## Metabolites identified in mouse fetal brain across mid-to-late gestation

Brains were dissected from mouse fetuses between embryonic days 10.5 and 18.5 of normal pregnancies, after the dam received a 3-hour tail-vein infusion of 13C-labelled glucose. Polar metabolites were extracted in cold methanol:water and analysed by HILIC LC-MS/MS, and compounds were named by matching fragment spectra to libraries. Samples from different gestational days are pooled here.

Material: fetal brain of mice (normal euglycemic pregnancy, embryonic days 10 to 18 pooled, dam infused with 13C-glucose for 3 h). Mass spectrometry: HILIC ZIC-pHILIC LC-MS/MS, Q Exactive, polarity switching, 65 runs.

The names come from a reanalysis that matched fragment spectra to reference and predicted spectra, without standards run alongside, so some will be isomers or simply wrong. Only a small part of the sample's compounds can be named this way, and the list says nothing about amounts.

| Compound | Runs seen in |
| --- | --- |
| Arginine | 65/65 |
| Glutamic acid | 65/65 |
| Histidine | 65/65 |
| Homoarginine | 65/65 |
| Methionine | 65/65 |
| N-Methyllysine | 65/65 |
| Pantothenic acid | 65/65 |
| Phosphocholine | 65/65 |
| S-Adenosylhomocysteine | 65/65 |
| S-Adenosylmethionine | 65/65 |
| CDP-choline | 64/65 |
| Glutamine | 64/65 |
| Nicotinamide | 64/65 |
| Kynurenine | 63/65 |
| Phenylalanine | 62/65 |
| Tyrosine | 62/65 |
| N-Monomethylarginine | 52/65 |
| 5'-Methylthioadenosine | 50/65 |
| Proline | 50/65 |
| N1-Methyl-2-pyridone-5-carboxamide | 41/65 |
| Creatine | 37/65 |
| Choline | 33/65 |
| Methionine sulfoxide | 30/65 |
| Pseudouridine | 29/65 |
| Spaglumic acid | 27/65 |
| Ergothioneine | 23/65 |
| Cystathionine | 20/65 |
| Argininosuccinic acid | 17/65 |
| Glycerophosphocholine | 17/65 |
| Spermidine | 12/65 |
| Adenosine | 11/65 |
| 3-Methylhistidine | 9/65 |
| Coenzyme A | 7/65 |
| Aspartic acid | 4/65 |
| N6-Succinyl-AMP | 4/65 |

The methionine cycle is well covered, with S-adenosylmethionine, S-adenosylhomocysteine, 5'-methylthioadenosine and cystathionine all identified, alongside the choline route to membrane lipids through phosphocholine and CDP-choline. Spaglumic acid is N-acetylaspartylglutamate, a neuropeptide typical of nervous tissue.